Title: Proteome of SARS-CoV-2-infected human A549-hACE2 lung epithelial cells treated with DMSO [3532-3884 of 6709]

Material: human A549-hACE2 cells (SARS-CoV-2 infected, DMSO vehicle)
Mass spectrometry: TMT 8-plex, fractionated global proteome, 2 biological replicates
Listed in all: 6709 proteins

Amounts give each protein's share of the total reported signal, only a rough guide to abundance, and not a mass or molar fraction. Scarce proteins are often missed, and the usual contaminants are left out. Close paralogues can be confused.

gene	amount (ppm)
MAP1LC3B/MAP1LC3B2/MAP1LC3A	58
EIF4A2	58
UBFD1	58
UPF3B	58
MKKS	58
TBCC	57
SOS1	57
ZDHHC13	57
ARL2BP	57
STRIP1	57
CTSC	57
NDUFS6	57
TUBB2A/TUBB2B	57
THYN1	57
GNAQ	57
YAP1	57
MORF4L2	57
AP1S1	57
ABCB8	57
RIOK3	57
SUMO1	57
IPO8	57
MGAT1	57
PYM1	57
NFAT5	57
PEX11B	57
TMEM230	57
NDUFB6	57
ATP5MJ	57
LAMTOR5	57
BCL9L	57
EXD2	57
NSMCE4A	57
RABGEF1	57
NDUFA13	57
SMYD5	57
NUBP1	57
ARHGAP17	56
DCUN1D5	56
WDR48	56
ARB2A	56
URI1	56
GMPPA	56
MRPL14	56
PRKRIP1	56
STRN4	56
MIX23	56
BAD	56
DBR1	56
EXOSC4	56
PPP1R9A	56
GDAP1	56
SAMHD1	56
ASAP2	56
ACSF2	56
POLR2I	56
REEP5	56
LSR	56
CEBPB	56
ASCC2	56
RAP2C	56
INTS14	56
CMC2	56
DDRGK1	56
STX4	56
FLAD1	56
VPS26B	56
DLGAP5	56
BRAT1	56
ATPAF2	56
SMAD4	55
PEX1	55
HDAC4	55
ERI3	55
C9orf78	55
MIEN1	55
PPP1R2/PPP1R2B	55
RRAGC	55
SNX4	55
SIL1	55
AKR1D1	55
TRIM4	55
TPD52L1	55
CMSS1	55
WFS1	55
THTPA	55
FTL	55
MAPRE3	55
TRIM3	55
SDAD1	55
SBF1	55
DNAJC19	54
OTUD6B	54
NSMCE1	54
PSMB8	54
ARPC5L	54
NME3	54
MKRN2	54
TGOLN2	54
TRIM26	54
ERGIC2	54
EIPR1	54
PPP2R5C	54
SMN1	54
ECD	54
MTMR6	54
SLC26A2	54
BCKDHA	54
DSN1	54
MLYCD	54
NAA16	54
PITHD1	54
PTP4A1	54
TLE3	54
RPP40	53
GSTM4/GSTM1	53
UBAC2	53
PPP2R5A	53
PARD6B	53
SPEN	53
MCUR1	53
ZNF280C	53
IMP4	53
AURKA	53
PCTP	53
WASHC3	53
TIMMDC1	53
CDK9	53
CD47	53
DNPH1	53
NT5DC3	53
RBM19	53
NDUFB1	53
PRPF39	53
RPS6KA1	53
RAP1GAP	53
STAT5B/STAT5A	53
RABL3	53
CCS	53
CAMSAP1	53
ARMC1	53
RIOX2	53
RNASEH2C	53
SLC25A4	53
URGCP	53
VPS13D	53
TLK2	53
MPZL1	53
SP100	53
TUT7	53
UQCC2	53
MRPL30	53
UBQLN4	53
AKAP17A	53
SCPEP1	53
ELP2	53
STK10	53
RBM33	53
ELMO1	53
USP22	53
PDE8A	53
CDH19	53
MRPL53	53
PPP1R8	53
SLC7A2	53
NDUFB4	52
BCAS3	52
BAX	52
NDUFAF5	52
RHOB	52
RAB24	52
ZNF148	52
ELP4	52
PAK1IP1	52
ECT2	52
INTS10	52
QSER1	52
TSPO	52
PTPRA	52
FAU	52
TOX4	52
PKP2	52
NOL8	52
PTS	52
TSEN34	52
DNAJB14	52
NPC2	52
ORMDL2/ORMDL1	52
GTF2A1	52
UBE2Q1	52
TRIM5	52
SF3B4	52
PIH1D1	52
MRPS11	52
EPHB4	52
SCLY	52
BABAM2	52
NCAPD3	52
KATNB1	52
TIMM9	52
SYNJ2BP-COX16	52
GABRA5	52
LYRM7	51
CPSF4	51
PELO	51
RNF31	51
CSGALNACT1	51
FAM120C	51
KGD4	51
RRP15	51
UBE2G1	51
MRPL28	51
ENY2	51
FHL1	51
NECAP2	51
PQBP1	51
ARMCX3	51
PCLAF	51
NADSYN1	51
FGF2	51
DHPS	51
RHOC	51
HPS6	51
RBKS	51
CTU2	51
TIMM21	51
LAMB2	51
PAAF1	51
GSKIP	51
ANKRD28	51
MEA1	51
GPATCH1	51
FOXK2	51
ADAM17	51
SURF1	51
MIOS	51
MCAT	51
CHLSN	51
CCDC97	50
POLR2D	50
COMMD10	50
ATP7A	50
APAF1	50
UBAC1	50
PSMF1	50
POGLUT1	50
UIMC1	50
NUP43	50
KDM2A	50
UBE2E1/UBE2E2/UBE2E3	50
LSM1	50
EMC4	50
STAG1	50
AIDA	50
ITM2B	50
BRK1	50
POMP	50
CRLF3	50
HAX1	50
ZNF622	50
SRFBP1	50
THOC7	50
UQCC1	50
ARMH3	50
DDX59	50
VPS39	50
MRPS12	50
NARS2	50
VANGL1	50
NELFA	50
DDX3Y	50
BABAM1	50
SETD2	50
PREPL	50
PHLDA1	50
JUND	50
HIKESHI	50
METTL1	50
SFXN4	49
C1D	49
ORC1	49
DOCK11	49
NSD2	49
CLYBL	49
ABCB6	49
POLD2	49
CEND1	49
SLC25A19	49
C8orf33	49
CFAP418	49
MRPS18A	49
CEP78	49
DHX34	49
NFXL1	49
ZNF512	49
WDR13	49
CCNT1	49
IMPA2	49
TAOK2	49
WIPF2	49
KIF3A	49
NFU1	49
EFR3A	49
CANT1	49
UAP1	49
RNF13	49
SRSF4	49
FA2H	49
CHCHD2/CHCHD2P9	49
SNRPF	49
MYO19	49
MAN2B1	49
SIRT1	49
SIRPA	49
PKD2	49
INTS6	49
ATG5	49
LRP1	48
MRPL16	48
MAP7D1	48
KIF1C	48
DERL1	48
RNGTT	48
COASY	48
ADGRE5	48
MPG	48
PALM	48
CASKIN2	48
MFAP1	48
RILPL1	48
GPATCH8	48
MEAK7	48
MMTAG2	48
H2AX	48
ARHGAP21	48
RPS6KB1	48
FIP1L1	48
PPM1F	48
FIS1	48
GTF2H1	48
PML	48
EP400	48
RIOX1	48
TMEM109	48
PAXBP1	48
CYP4F11	48
LCLAT1	48
GPX4	48
POLA2	48
GATB	48
BCAR1	48
PRRC2B	48
CDK7	48